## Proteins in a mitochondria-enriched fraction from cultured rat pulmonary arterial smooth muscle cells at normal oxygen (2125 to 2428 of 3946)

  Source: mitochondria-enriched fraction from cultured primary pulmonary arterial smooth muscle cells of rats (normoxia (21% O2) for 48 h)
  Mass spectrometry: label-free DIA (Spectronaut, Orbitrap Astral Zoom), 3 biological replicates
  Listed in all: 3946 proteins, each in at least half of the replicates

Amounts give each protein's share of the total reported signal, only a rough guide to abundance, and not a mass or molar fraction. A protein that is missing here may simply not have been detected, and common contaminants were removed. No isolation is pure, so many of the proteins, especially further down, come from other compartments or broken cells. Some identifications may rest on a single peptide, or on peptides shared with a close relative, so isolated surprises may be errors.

| Gene | Accession | Protein name | Amount (ppm) | Known location |
| --- | --- | --- | --- | --- |
| Wnk1 | Q9JIH7 | Serine/threonine-protein kinase WNK1 | 29 | cytoplasm and nucleus |
| Cpne9 | Q5BJS7 | Copine-9 | 29 |  |
| Slc8b1 | Q6AXS0 | Mitochondrial sodium/calcium exchanger protein | 29 | mitochondrion |
| Pik3c3 | O88763 | Phosphatidylinositol 3-kinase catalytic subunit type 3 | 29 | midbody and late endosome |
| Pomt1 | Q99PR0 | Protein O-mannosyl-transferase 1 | 29 | endoplasmic reticulum |
| Bcat1 | P54690 | Branched-chain-amino-acid aminotransferase, cytosolic | 29 | cytoplasm |
| Efhd2 | Q4FZY0 | EF-hand domain-containing protein D2 | 29 | membrane raft |
| Vcpip1 | Q8CF97 | Deubiquitinating protein VCPIP1 | 28 | nucleus and cytoplasm |
| Nup98 | P49793 | Nuclear pore complex protein Nup98-Nup96 | 28 | nucleus and nuclear pore complex |
| Tollip | A2RUW1 | Toll-interacting protein | 28 | cytoplasm and endosome |
| Abcc9 | Q63563 | ATP-binding cassette sub-family C member 9 | 28 | membrane |
| Mff | Q4KM98 | Mitochondrial fission factor | 28 | mitochondrion and peroxisome |
| Slc29a1 | O54698 | Equilibrative nucleoside transporter 1 | 28 | basolateral cell membrane and apical cell membrane |
| Gclc | P19468 | Glutamate--cysteine ligase catalytic subunit | 28 |  |
| Fastkd2 | Q5M7V7 | FAST kinase domain-containing protein 2, mitochondrial | 28 | mitochondrion |
| Gnpat | Q9ES71 | Dihydroxyacetone phosphate acyltransferase | 28 | peroxisome |
| Rbbp9 | O88350 | Serine hydrolase RBBP9 | 28 |  |
| Gmfb | Q63228 | Glia maturation factor beta | 28 |  |
| Pars2 | Q5M7W7 | Probable proline--tRNA ligase, mitochondrial | 28 | mitochondrion |
| Slc25a40 | Q498U3 | Mitochondrial glutathione transporter SLC25A40 | 28 | mitochondrion |
| Tp53inp2 | Q8CHM3 | Tumor protein p53-inducible nuclear protein 2 | 28 | cytoplasm and cytosol |
| Xylb | Q3MIF4 | Xylulose kinase | 28 |  |
| Camlg | Q6DGG9 | Guided entry of tail-anchored proteins factor CAMLG | 28 | endoplasmic reticulum |
| Rbm22 | Q4V7D7 | Pre-mRNA-splicing factor RBM22 | 28 | nucleus and cytoplasm |
| Acsm3 | Q6SKG1 | Acyl-coenzyme A synthetase ACSM3, mitochondrial | 28 | mitochondrion |
| Nup88 | O08658 | Nuclear pore complex protein Nup88 | 28 | nucleus and nuclear pore complex |
| Krt18 | Q5BJY9 | Keratin, type I cytoskeletal 18 | 28 | nucleus and cytoplasm |
| Krt7 | Q6IG12 | Keratin, type II cytoskeletal 7 | 28 |  |
| Trim72 | A0JPQ4 | Tripartite motif-containing protein 72 | 28 | cell membrane and sarcolemma |
| Hacl1 | Q8CHM7 | 2-hydroxyacyl-CoA lyase 1 | 28 | peroxisome |
| Huwe1 | P51593 | E3 ubiquitin-protein ligase HUWE1 | 28 | cytoplasm and nucleus |
| Rnf167 | Q5XIL0 | E3 ubiquitin-protein ligase RNF167 | 28 | lysosome and endosome membrane |
| Scrn1 | Q6AY84 | Secernin-1 | 28 | cytoplasm |
| Gsta4 | P14942 | Glutathione S-transferase alpha-4 | 28 | cytoplasm |
| Plpp1 | O08564 | Phospholipid phosphatase 1 | 28 | cell membrane and apical cell membrane |
| St3gal2 | Q11205 | CMP-N-acetylneuraminate-beta-galactosamide-alpha-2,3-sialyltransferase 2 | 28 | Golgi and secreted |
| Piezo1 | Q0KL00 | Piezo-type mechanosensitive ion channel component 1 | 28 | endoplasmic reticulum and cell membrane |
| Eogt | Q5NDL0 | EGF domain-specific O-linked N-acetylglucosamine transferase | 28 | endoplasmic reticulum |
| Clybl | Q5I0K3 | Citramalyl-CoA lyase, mitochondrial | 28 | mitochondrion |
| P20762 | P20762 | Ig gamma-2C chain C region | 28 |  |
| Gak | P97874 | Cyclin-G-associated kinase | 28 | cytoplasm and perinuclear region |
| Lhfpl6 | Q5BJS2 | LHFPL tetraspan subfamily member 6 protein | 28 | membrane |
| Ppp2ca | P63331 | Serine/threonine-protein phosphatase 2A catalytic subunit alpha isoform | 27 | cytoplasm and nucleus |
| Dcun1d3 | Q4V8B2 | DCN1-like protein 3 | 27 | cell membrane and cytoplasm |
| Agtrap | Q642A2 | Type-1 angiotensin II receptor-associated protein | 27 | endoplasmic reticulum and Golgi |
| Tmem107 | D3ZFW5 | Transmembrane protein 107 | 27 | membrane and cell projection |
| Mvb12a | Q6P777 | Multivesicular body subunit 12A | 27 | cytoplasm and cytoskeleton |
| Ppp4r1 | Q8VI02 | Serine/threonine-protein phosphatase 4 regulatory subunit 1 | 27 |  |
| Cacfd1 | D4A9I3 | Calcium channel flower homolog | 27 | cell membrane and cytoplasmic vesicle |
| Tent5b | B0BNK8 | Terminal nucleotidyltransferase 5B | 27 | cytoplasm and nucleus |
| Eif2b4 | Q63186 | Translation initiation factor eIF2B subunit delta | 27 | cytoplasm and cytosol |
| Egln1 | P59722 | Egl nine homolog 1 | 27 | cytoplasm and nucleus |
| Plcb3 | Q99JE6 | 1-phosphatidylinositol 4,5-bisphosphate phosphodiesterase beta-3 | 27 | cytoplasm and membrane |
| Gys1 | A2RRU1 | Glycogen [starch] synthase, muscle | 27 |  |
| Vps52 | O55166 | Vacuolar protein sorting-associated protein 52 homolog | 27 | Golgi and endosome membrane |
| Clcc1 | Q9WU61 | Chloride channel CLIC-like protein 1 | 27 | endoplasmic reticulum |
| Dab2 | O88797 | Disabled homolog 2 | 27 | cytoplasm and cytoplasmic vesicle |
| Ublcp1 | Q5FWT7 | Ubiquitin-like domain-containing CTD phosphatase 1 | 27 | nucleus |
| Borcs6 | Q66H43 | BLOC-1-related complex subunit 6 | 27 | lysosome |
| Pelp1 | Q56B11 | Proline-, glutamic acid- and leucine-rich protein 1 | 27 | nucleus and nucleolus |
| Mtfr1l | Q5XII9 | Mitochondrial fission regulator 1-like | 27 | mitochondrion |
| Bdh2 | D4A1J4 | Dehydrogenase/reductase SDR family member 6 | 27 | cytoplasm |
| Stambp | Q8R424 | STAM-binding protein | 27 | nucleus and membrane |
| Anxa3 | P14669 | Annexin A3 | 27 |  |
| Fbp1 | P19112 | Fructose-1,6-bisphosphatase 1 | 27 |  |
| Washc2 | Q80X08 | WASH complex subunit 2 | 27 | early endosome membrane and cell membrane |
| Snf8 | Q5RK19 | Vacuolar-sorting protein SNF8 | 27 | cytoplasm and endosome membrane |
| Pde12 | Q6AXQ5 | 2',5'-phosphodiesterase 12 | 27 | mitochondrion |
| Rab43 | Q53B90 | Ras-related protein Rab-43 | 27 | cytoplasmic vesicle and phagosome |
| Suco | Q710E6 | SUN domain-containing ossification factor | 27 | rough endoplasmic reticulum membrane |
| Timm13 | P62076 | Mitochondrial import inner membrane translocase subunit Tim13 | 27 | mitochondrion |
| Nutf2 | P61972 | Nuclear transport factor 2 | 27 | cytoplasm and cytosol |
| Dek | Q6AXS3 | Protein DEK | 26 | nucleus |
| Slc25a16 | P16261 | Solute carrier family 25 member 16 | 26 | mitochondrion |
| Fah | P25093 | Fumarylacetoacetase | 26 |  |
| Elac2 | Q8CGS5 | Zinc phosphodiesterase ELAC protein 2 | 26 | mitochondrion and nucleus |
| Ccn1 | Q9ES72 | CCN family member 1 | 26 | secreted |
| Wipi2 | Q6AY57 | WD repeat domain phosphoinositide-interacting protein 2 | 26 | preautophagosomal structure membrane |
| Spns1 | Q2YDU8 | Protein spinster homolog 1 | 26 | lysosome |
| Trappc1 | Q2KMM2 | Trafficking protein particle complex subunit 1 | 26 | Golgi and endoplasmic reticulum |
| Serpinb1a | Q4G075 | Leukocyte elastase inhibitor A | 26 | secreted and cytoplasm |
| Trpv2 | Q9WUD2 | Transient receptor potential cation channel subfamily V member 2 | 26 | cell membrane and cytoplasm |
| Tinagl1 | Q9EQT5 | Tubulointerstitial nephritis antigen-like | 26 | secreted |
| Ndufaf5 | B2GV71 | Arginine-hydroxylase NDUFAF5, mitochondrial | 26 | mitochondrion |
| Hint3 | Q8K3P7 | Adenosine 5'-monophosphoramidase HINT3 | 26 | cytoplasm and nucleus |
| Pik3r1 | Q63787 | Phosphatidylinositol 3-kinase regulatory subunit alpha | 26 |  |
| Cyp4f1 | P33274 | Cytochrome P450 4F1 | 26 | endoplasmic reticulum and microsome membrane |
| Cdc73 | Q4V8C8 | Parafibromin | 26 | nucleus |
| Pef1 | Q641Z8 | Peflin | 26 | cytoplasm and endoplasmic reticulum |
| Timm22 | Q9JKW1 | Mitochondrial import inner membrane translocase subunit Tim22 | 26 | mitochondrion |
| Mief1 | Q5XIS8 | Mitochondrial dynamics protein MID51 | 26 | mitochondrion |
| Ccdc50 | Q810U0 | Coiled-coil domain-containing protein 50 | 26 |  |
| Stbd1 | Q5FVN1 | Starch-binding domain-containing protein 1 | 26 | preautophagosomal structure membrane and endoplasmic reticulum |
| Chd5 | D3ZD32 | Chromodomain-helicase-DNA-binding protein 5 | 26 | nucleus and chromosome |
| Armcx1 | Q5U310 | Armadillo repeat-containing X-linked protein 1 | 26 | mitochondrion |
| Sae1 | Q6AXQ0 | SUMO-activating enzyme subunit 1 | 26 | nucleus |
| Vps33b | Q63616 | Vacuolar protein sorting-associated protein 33B | 26 | late endosome membrane and lysosome |
| Nudt5 | Q6AY63 | ADP-sugar pyrophosphatase | 26 | nucleus |
| Faf1 | Q924K2 | FAS-associated factor 1 | 26 | nucleus |
| Itpr3 | Q63269 | Inositol 1,4,5-trisphosphate-gated calcium channel ITPR3 | 26 | endoplasmic reticulum and cytoplasmic vesicle |
| Scd2 | Q6P7B9 | Stearoyl-CoA desaturase 2 | 26 | endoplasmic reticulum and microsome membrane |
| Mapkapk3 | Q66H84 | MAP kinase-activated protein kinase 3 | 26 | nucleus and cytoplasm |
| Rnps1 | Q6AYK1 | RNA-binding protein with serine-rich domain 1 | 26 | nucleus and cytoplasm |
| Glul | P09606 | Glutamine synthetase | 26 | cytoplasm and cytosol |
| Glyat | Q5PQT3 | Glycine N-acyltransferase | 26 | mitochondrion |
| Sf3b4 | Q6AYL5 | Splicing factor 3B subunit 4 | 26 | nucleus |
| Gorab | B1H222 | RAB6-interacting golgin | 26 | cytoplasm and Golgi |
| Laptm4a | Q6P501 | Lysosomal-associated transmembrane protein 4A | 26 | endomembrane system |
| Pds5a | A4L9P7 | Sister chromatid cohesion protein PDS5 homolog A | 26 | nucleus |
| Tmem147 | Q2TA63 | BOS complex subunit TMEM147 | 26 | endoplasmic reticulum and nucleus |
| Adgrl2 | O88923 | Adhesion G protein-coupled receptor L2 | 26 | postsynaptic cell membrane |
| Frmd8 | Q5U2R3 | FERM domain-containing protein 8 | 26 | cytoplasm and cytosol |
| Pde3a | Q62865 | cGMP-inhibited 3',5'-cyclic phosphodiesterase 3A | 26 | membrane and cytoplasm |
| Plekhf1 | Q68FU1 | Pleckstrin homology domain-containing family F member 1 | 26 | nucleus and cytoplasm |
| Phkg1 | P13286 | Phosphorylase b kinase gamma catalytic chain, skeletal muscle/heart isoform | 25 |  |
| Ubqln1 | Q9JJP9 | Ubiquilin-1 | 25 | nucleus and cytoplasm |
| Mpzl1 | Q6AYT8 | Myelin protein zero-like protein 1 | 25 | membrane |
| Cant1 | Q8K4Y7 | Soluble calcium-activated nucleotidase 1 | 25 | endoplasmic reticulum and Golgi |
| Slc7a8 | Q9WVR6 | Large neutral amino acids transporter small subunit 2 | 25 | cell membrane and basolateral cell membrane |
| Cnnm2 | Q5U2P1 | Metal transporter CNNM2 | 25 | cell membrane |
| Ciapin1 | Q5XID1 | Anamorsin | 25 | cytoplasm and nucleus |
| Gucy1b1 | P20595 | Guanylate cyclase soluble subunit beta-1 | 25 | cytoplasm |
| Scarb1 | P97943 | Scavenger receptor class B member 1 | 25 | cell membrane and membrane |
| Nf1 | P97526 | Neurofibromin | 25 | nucleus and nucleolus |
| Ccdc22 | P86182 | Coiled-coil domain-containing protein 22 | 25 | endosome and cytoplasm |
| Wdr91 | B2RYI0 | WD repeat-containing protein 91 | 25 | early endosome membrane and late endosome membrane |
| Akr1c18 | P51652 | Aldo-keto reductase family 1 member C18 | 25 | cytoplasm |
| Capn5 | Q8R4C0 | Calpain-5 | 25 |  |
| Nabp2 | Q3SWT1 | SOSS complex subunit B1 | 25 | nucleus |
| Cpe | P15087 | Carboxypeptidase E | 25 | cytoplasmic vesicle and secretory vesicle |
| Il1rap | Q63621 | Interleukin-1 receptor accessory protein | 25 | membrane |
| Ankrd46 | Q76K24 | Ankyrin repeat domain-containing protein 46 | 25 | membrane |
| Tnni2 | P27768 | Troponin I, fast skeletal muscle | 25 |  |
| Slc11a2 | O54902 | Natural resistance-associated macrophage protein 2 | 25 | Golgi and early endosome membrane |
| Igh-1a | P20761 | Ig gamma-2B chain C region | 25 |  |
| Pds5b | Q6TRW4 | Sister chromatid cohesion protein PDS5 homolog B | 25 | nucleus |
| Pik3r4 | P0C0R5 | Phosphoinositide 3-kinase regulatory subunit 4 | 25 | late endosome and cytoplasmic vesicle |
| C1qa | P31720 | Complement C1q subcomponent subunit A | 25 | secreted and cell surface |
| Lpcat1 | Q1HAQ0 | Lysophosphatidylcholine acyltransferase 1 | 25 | endoplasmic reticulum and Golgi |
| Slc26a2 | O70531 | Sulfate transporter | 25 | cell membrane and apical cell membrane |
| Uxs1 | Q5PQX0 | UDP-glucuronic acid decarboxylase 1 | 25 | Golgi |
| Plbd2 | Q4QQW8 | Putative phospholipase B-like 2 | 25 | lysosome |
| Mgat5 | Q08834 | Alpha-1,6-mannosylglycoprotein 6-beta-N-acetylglucosaminyltransferase A | 25 | Golgi and secreted |
| Becn1 | Q91XJ1 | Beclin-1 | 25 | cytoplasm and Golgi |
| Hdac6 | A0A8I6GM68 | Protein deacetylase HDAC6 | 25 | cytoplasm and cytoskeleton |
| Pcsk5 | P41413 | Proprotein convertase subtilisin/kexin type 5 | 24 | secreted and endomembrane system |
| Gstm4 | Q5BK56 | Glutathione S-transferase Mu 4 | 24 | cytoplasm |
| Rasa3 | Q9QYJ2 | Ras GTPase-activating protein 3 | 24 |  |
| Rbpms | A0A8I6G705 | RNA-binding protein with multiple splicing | 24 | nucleus and cytoplasm |
| Thop1 | P24155 | Thimet oligopeptidase | 24 | cytoplasm |
| Ccdc141 | D3ZEY0 | Coiled-coil domain-containing protein 141 | 24 | cytoplasm and cytoskeleton |
| Lpcat2 | P0C1Q3 | Lysophosphatidylcholine acyltransferase 2 | 24 | endoplasmic reticulum and Golgi |
| Slc66a2 | Q5M880 | Solute carrier family 66 member 2 | 24 | membrane |
| Trappc4 | Q69BT7 | Trafficking protein particle complex subunit 4 | 24 | postsynaptic cell membrane and Golgi |
| Sgpp1 | Q99P55 | Sphingosine-1-phosphate phosphatase 1 | 24 | endoplasmic reticulum and cell membrane |
| Nisch | Q4G017 | Nischarin | 24 | cell membrane and cytoplasm |
| Gata6 | P46153 | Transcription factor GATA-6 | 24 | nucleus |
| Anpep | P15684 | Aminopeptidase N | 24 | cell membrane |
| Clasp2 | Q99JD4 | CLIP-associating protein 2 | 24 | cytoplasm and cytoskeleton |
| Sulf1 | Q8VI60 | Extracellular sulfatase Sulf-1 | 24 | endoplasmic reticulum and Golgi |
| Slc22a8 | Q9R1U7 | Organic anion transporter 3 | 24 | basolateral cell membrane |
| Nr2f2 | O09018 | COUP transcription factor 2 | 24 | nucleus |
| Dcxr | Q920P0 | L-xylulose reductase | 24 | membrane |
| Trpm4 | Q9ESQ5 | Transient receptor potential cation channel subfamily M member 4 | 24 | cell membrane and endoplasmic reticulum |
| Nol10 | Q66H99 | Nucleolar protein 10 | 24 | nucleus and nucleolus |
| Atg5 | Q3MQ06 | Autophagy protein 5 | 24 | cytoplasm and preautophagosomal structure membrane |
| Ctsl | P07154 | Procathepsin L | 24 | lysosome and apical cell membrane |
| Inppl1 | Q9WVR3 | Phosphatidylinositol 3,4,5-trisphosphate 5-phosphatase 2 | 24 | cytoplasm and cytosol |
| Timm21 | Q5U2X7 | Mitochondrial import inner membrane translocase subunit Tim21 | 24 | mitochondrion |
| Plcd1 | P10688 | 1-phosphatidylinositol 4,5-bisphosphate phosphodiesterase delta-1 | 24 |  |
| Gcc2 | D3ZZL9 | GRIP and coiled-coil domain-containing protein 2 | 24 | cytoplasm and Golgi |
| Bles03 | Q566Q8 | UPF0696 protein C11orf68 homolog | 24 |  |
| Afg1l | Q32PX9 | AFG1-like ATPase | 24 | mitochondrion |
| Nid2 | B5DFC9 | Nidogen-2 | 24 | secreted and extracellular space |
| Calb1 | P07171 | Calbindin | 24 |  |
| Setd3 | G3V6U9 | Actin-histidine N-methyltransferase | 24 | cytoplasm and nucleus |
| Slc23a2 | Q9WTW8 | Solute carrier family 23 member 2 | 24 | cell membrane |
| Abcf3 | Q66H39 | ATP-binding cassette sub-family F member 3 | 24 |  |
| Bpnt1 | Q9Z1N4 | 3'(2'),5'-bisphosphate nucleotidase 1 | 24 |  |
| Large2 | Q6P7A1 | Xylosyl- and glucuronyltransferase LARGE2 | 24 | Golgi |
| Lrrc8a | Q4V8I7 | Volume-regulated anion channel subunit LRRC8A | 24 | cell membrane and lysosome |
| Hspa14 | Q6AYB4 | Heat shock 70 kDa protein 14 | 24 | cytoplasm and cytosol |
| Mbtps1 | Q9WTZ3 | Membrane-bound transcription factor site-1 protease | 24 | endoplasmic reticulum and Golgi |
| Klc4 | Q5PQM2 | Kinesin light chain 4 | 24 | cytoplasm and cytoskeleton |
| Cd82 | O70352 | CD82 antigen | 24 | cell membrane |
| Smarca4 | Q8K1P7 | SWI/SNF-related matrix-associated actin-dependent regulator of chromatin subfamily A member 4 | 24 | nucleus |
| Ctps2 | Q5U2N0 | CTP synthase 2 | 24 |  |
| Rilpl1 | D3ZUQ0 | RILP-like protein 1 | 24 | cytoplasm and cytosol |
| Polr2e | B0BNE2 | DNA-directed RNA polymerases I, II, and III subunit RPABC1 | 24 | nucleus and nucleolus |
| Abcg2 | Q80W57 | Broad substrate specificity ATP-binding cassette transporter ABCG2 | 24 | cell membrane and apical cell membrane |
| Igg-2a | P20760 | Ig gamma-2A chain C region | 24 |  |
| Trappc13 | Q5M887 | Trafficking protein particle complex subunit 13 | 24 |  |
| Acyp2 | P35745 | Acylphosphatase-2 | 24 |  |
| Rabggta | Q08602 | Geranylgeranyl transferase type-2 subunit alpha | 24 |  |
| Pnpla7 | Q5BK26 | Patatin-like phospholipase domain-containing protein 7 | 24 | endoplasmic reticulum and lipid droplet |
| Tmem168 | Q5PQM0 | Transmembrane protein 168 | 24 | nucleus |
| Tlcd1 | Q5U2T1 | TLC domain-containing protein 1 | 24 | cell membrane |
| Htt | P51111 | Huntingtin | 24 | cytoplasm and nucleus |
| Arpp19 | Q712U5 | cAMP-regulated phosphoprotein 19 | 23 | cytoplasm |
| Tmem120a | Q5HZE2 | Transmembrane protein 120A | 23 | cell membrane and nucleus |
| Ndc1 | Q6AXN4 | Nucleoporin NDC1 | 23 | nucleus and nuclear pore complex |
| Flad1 | D4A4P4 | Bifunctional FAD diphosphatase/FAD synthase | 23 |  |
| Arl2 | O08697 | ADP-ribosylation factor-like protein 2 | 23 | mitochondrion and cytoplasm |
| Nadk2 | Q1HCL7 | NAD kinase 2, mitochondrial | 23 | mitochondrion |
| Aldh16a1 | Q3T1L0 | Aldehyde dehydrogenase family 16 member A1 | 23 |  |
| P01835 | P01835 | Ig kappa chain C region, B allele | 23 |  |
| Rab27b | Q99P74 | Ras-related protein Rab-27B | 23 | membrane and late endosome |
| Thoc5 | Q68FX7 | THO complex subunit 5 homolog | 23 | nucleus and cytoplasm |
| Tor1a | Q68G38 | Torsin-1A | 23 | endoplasmic reticulum and nucleus |
| Nampt | Q80Z29 | Nicotinamide phosphoribosyltransferase | 23 | nucleus and cytoplasm |
| Popdc1 | Q3BCU4 | Popeye domain-containing protein 1 | 23 | lateral cell membrane and cell junction |
| Cav3 | P51638 | Caveolin-3 | 23 | Golgi and cell membrane |
| Dut | P70583 | Deoxyuridine 5'-triphosphate nucleotidohydrolase | 23 | cytoplasm and nucleus |
| Pcbd1 | P61459 | Pterin-4-alpha-carbinolamine dehydratase | 23 | cytoplasm and nucleus |
| Ctsh | P00786 | Pro-cathepsin H | 23 | lysosome |
| Nrp1 | Q9QWJ9 | Neuropilin-1 | 23 | mitochondrion and cell membrane |
| Fgfr1op2 | Q6TA25 | FGFR1 oncogene partner 2 homolog | 23 | cytoplasm |
| Gphn | Q03555 | Gephyrin | 23 | postsynaptic cell membrane and cell membrane |
| Dnajc16 | Q5FVM7 | DnaJ homolog subfamily C member 16 | 23 | endoplasmic reticulum |
| Lyn | Q07014 | Tyrosine-protein kinase Lyn | 23 | cell membrane and nucleus |
| Dcaf8 | Q5U2M6 | DDB1- and CUL4-associated factor 8 | 23 | nucleus and cytoplasm |
| Slc12a1 | P55016 | Solute carrier family 12 member 1 | 23 | apical cell membrane |
| Lum | P51886 | Lumican | 23 | secreted and extracellular space |
| Eif2ak3 | Q9Z1Z1 | Eukaryotic translation initiation factor 2-alpha kinase 3 | 23 | endoplasmic reticulum |
| Ctdnep1 | Q3B7T6 | CTD nuclear envelope phosphatase 1 | 23 | endoplasmic reticulum and nucleus |
| Ric8a | Q80ZG1 | Chaperone Ric-8A | 23 | cytoplasm and cell cortex |
| Mfsd3 | Q4V8E5 | Major facilitator superfamily domain-containing protein 3 | 23 | membrane |
| Arl6ip6 | Q68FV2 | ADP-ribosylation factor-like protein 6-interacting protein 6 | 23 | nucleus |
| Mapt | P19332 | Microtubule-associated protein tau | 23 | cytoplasm and cytosol |
| Cstf1 | Q5BJQ6 | Cleavage stimulation factor subunit 1 | 23 | nucleus |
| Manea | Q5GF25 | Glycoprotein endo-alpha-1,2-mannosidase | 23 | Golgi |
| Galnt7 | Q9R0C5 | N-acetylgalactosaminyltransferase 7 | 23 | Golgi |
| Taco1 | B2RYT9 | Translational activator of cytochrome c oxidase 1 | 23 | mitochondrion |
| Slc46a1 | Q5EBA8 | Proton-coupled folate transporter | 23 | cell membrane and apical cell membrane |
| Aldh3b1 | Q5XI42 | Aldehyde dehydrogenase family 3 member B1 | 23 | cell membrane |
| Pigu | Q8CHJ1 | GPI-anchor transamidase component PIGU | 23 | endoplasmic reticulum |
| Sipa1l1 | O35412 | Signal-induced proliferation-associated 1-like protein 1 | 23 | cytoplasm and cytoskeleton |
| Nid1 | P08460 | Nidogen-1 | 23 | secreted and extracellular space |
| Mtrf1l | Q4V7E5 | Peptide chain release factor 1-like, mitochondrial | 23 | mitochondrion |
| Ier3ip1 | P85007 | Immediate early response 3-interacting protein 1 | 23 | endoplasmic reticulum |
| Exoc6 | O54923 | Exocyst complex component 6 | 23 | cytoplasm and perinuclear region |
| Tmem98 | Q6AYS5 | Transmembrane protein 98 | 23 | endoplasmic reticulum and cell membrane |
| Ntmt1 | Q5BJX0 | N-terminal Xaa-Pro-Lys N-methyltransferase 1 | 23 | nucleus |
| Pxn | Q66H76 | Paxillin | 23 | cytoplasm and cytoskeleton |
| Cd2ap | F1LRS8 | CD2-associated protein | 23 | cytoplasm and cytoskeleton |
| Gng5 | P63219 | Guanine nucleotide-binding protein G(I)/G(S)/G(O) subunit gamma-5 | 23 | cell membrane |
| Epn1 | O88339 | Epsin-1 | 22 | cytoplasm and cell membrane |
| Naa35 | Q6DKG0 | N-alpha-acetyltransferase 35, NatC auxiliary subunit | 22 | cytoplasm |
| Ndfip1 | Q5U2S1 | NEDD4 family-interacting protein 1 | 22 | endosome membrane and Golgi |
| Bmp3 | P49002 | Bone morphogenetic protein 3 | 22 | secreted |
| Aldoc | P09117 | Fructose-bisphosphate aldolase C | 22 |  |
| Psenen | Q6QI68 | Gamma-secretase subunit PEN-2 | 22 | endoplasmic reticulum and Golgi |
| Tmem135 | Q5U4F4 | Transmembrane protein 135 | 22 | mitochondrion and peroxisome |
| Txndc15 | Q5BJT4 | Thioredoxin domain-containing protein 15 | 22 | cell projection and cilium membrane |
| Oma1 | D3ZS74 | Metalloendopeptidase OMA1, mitochondrial | 22 | mitochondrion |
| Esd | B0BNE5 | S-formylglutathione hydrolase | 22 | cytoplasm and cytoplasmic vesicle |
| Nme6 | O88426 | Nucleoside diphosphate kinase 6 | 22 |  |
| Elp2 | Q496Z0 | Elongator complex protein 2 | 22 | cytoplasm and nucleus |
| Slc67a1 | Q6AY78 | Solute carrier family 22 member 18 | 22 | apical cell membrane |
| Bscl2 | Q5FVJ6 | Seipin | 22 | endoplasmic reticulum and lipid droplet |
| Cyp4a2 | P20816 | Cytochrome P450 4A2 | 22 | endoplasmic reticulum and microsome membrane |
| Psen2 | O88777 | Presenilin-2 | 22 | endoplasmic reticulum and Golgi |
| Pals1 | B4F7E7 | Protein PALS1 | 22 | Golgi and cell membrane |
| Cygb | Q921A4 | Cytoglobin | 22 | cytoplasm and nucleus |
| Prep | O70196 | Prolyl endopeptidase | 22 | cytoplasm |
| Hsd17b13 | Q5M875 | 17-beta-hydroxysteroid dehydrogenase 13 | 22 | lipid droplet and endoplasmic reticulum |
| Psmf1 | Q5XIU5 | Proteasome inhibitor PI31 subunit | 22 | cytoplasm and endoplasmic reticulum |
| Sc5d | Q9EQS5 | Lathosterol oxidase | 22 | endoplasmic reticulum |
| Rrs1 | A1A5P2 | Ribosome biogenesis regulatory protein homolog | 22 | nucleus and nucleolus |
| Hnrnph2 | Q6AY09 | Heterogeneous nuclear ribonucleoprotein H2 | 22 | nucleus and nucleoplasm |
| Q505I4 | Q505I4 | UPF0235 protein C15orf40 homolog | 22 |  |
| Prkar2b | P12369 | cAMP-dependent protein kinase type II-beta regulatory subunit | 22 | cytoplasm and cell membrane |
| Pafah1b3 | O35263 | Platelet-activating factor acetylhydrolase IB subunit alpha1 | 22 | cytoplasm |
| Ube4a | Q6P7A2 | Ubiquitin conjugation factor E4 A | 22 | cytoplasm |
| Sppl2b | Q5PQL3 | Signal peptide peptidase-like 2B | 22 | cell membrane and Golgi |
| Lsg1 | Q5BJT6 | Large subunit GTPase 1 homolog | 22 | cytoplasm and endoplasmic reticulum |
| Mras | P97538 | Ras-related protein M-Ras | 22 | cell membrane |
| Gadd45gip1 | Q5XJW2 | Large ribosomal subunit protein mL64 | 22 | mitochondrion and nucleus |
| Sra1 | Q6QGW5 | Steroid receptor RNA activator 1 | 22 | nucleus and cytoplasm |
| Thoc1 | P59924 | THO complex subunit 1 | 22 | nucleus and nucleoplasm |
| Sirpa | P97710 | Tyrosine-protein phosphatase non-receptor type substrate 1 | 22 | membrane |
| Alg6 | Q3T1L5 | Dolichyl pyrophosphate Man9GlcNAc2 alpha-1,3-glucosyltransferase | 22 | endoplasmic reticulum |
| Samd4a | B5DF21 | Protein Smaug homolog 1 | 21 | cytoplasm and cell projection |
| Pdcd6 | G3V7W1 | Programmed cell death protein 6 | 21 | endoplasmic reticulum and cytoplasmic vesicle |
| Myd88 | Q6Y1S1 | Myeloid differentiation primary response protein MyD88 | 21 | cytoplasm and nucleus |
| Stx3 | Q08849 | Syntaxin-3 | 21 | membrane |
| Map1lc3a | Q6XVN8 | Microtubule-associated protein 1 light chain 3 alpha | 21 | endomembrane system and cytoplasmic vesicle |
| Dcn | Q01129 | Decorin | 21 | secreted and extracellular space |
| Cmbl | Q7TP52 | Carboxymethylenebutenolidase homolog | 21 | cytoplasm and cytosol |
| Ppp6c | Q64620 | Serine/threonine-protein phosphatase 6 catalytic subunit | 21 | mitochondrion and cytoplasm |
| Gfm2 | Q5BJP6 | Ribosome-releasing factor 2, mitochondrial | 21 | mitochondrion |
| Mid1 | P82458 | E3 ubiquitin-protein ligase Midline-1 | 21 | cytoplasm and cytoskeleton |
| Dbi | P11030 | Acyl-CoA-binding protein | 21 | endoplasmic reticulum and Golgi |
| Ndrg3 | Q6AYR2 | Protein NDRG3 | 21 |  |
| Pno1 | Q6VBQ8 | RNA-binding protein PNO1 | 21 | nucleus and nucleolus |
| Impdh1 | D3ZLZ7 | Inosine-5'-monophosphate dehydrogenase 1 | 21 | cytoplasm and nucleus |
| Oga | Q8VIJ5 | Protein O-GlcNAcase | 21 | nucleus and cytoplasm |
| Myh3 | P12847 | Myosin-3 | 21 | cytoplasm and myofibril |
| Polr1a | O54889 | DNA-directed RNA polymerase I subunit RPA1 | 21 | nucleus and nucleolus |
| Mri1 | Q5HZE4 | Methylthioribose-1-phosphate isomerase | 21 | cytoplasm and nucleus |
| Mrpl42 | P0C2B9 | Large ribosomal subunit protein mL42 | 21 | mitochondrion |
| Hmgcs2 | P22791 | Hydroxymethylglutaryl-CoA synthase, mitochondrial | 21 | mitochondrion |
| Ptprs | Q64605 | Receptor-type tyrosine-protein phosphatase S | 21 | cell membrane and cell projection |
| Tmem175 | Q6AY05 | Endosomal/lysosomal proton channel TMEM175 | 21 | endosome membrane and lysosome |